**Danio rerio nnt2**

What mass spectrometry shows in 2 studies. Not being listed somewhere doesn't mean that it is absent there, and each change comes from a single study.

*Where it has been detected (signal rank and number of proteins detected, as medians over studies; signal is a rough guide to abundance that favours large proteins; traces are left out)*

- ventricle; #57 of 5000 (1 study)
- atrium; #77 of 5300 (1 study)
- heart atrium; #82 of 830 (1 study)